## Candida albicans Metalloendopeptidase (PRD1)

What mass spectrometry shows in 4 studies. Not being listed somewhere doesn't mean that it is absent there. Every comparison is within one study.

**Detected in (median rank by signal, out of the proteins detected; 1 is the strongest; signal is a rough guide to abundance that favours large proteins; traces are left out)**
cultured cells [rank 620 of 3600 (3 studies, 510 to 730)]
bone marrow-derived macrophages (Mus musculus with Candida albicans) [rank 1500 of 9300 (1 study)]

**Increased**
Candida albicans SC5314 cells | Lee medium vs YNB minimal medium | 2x (n=4)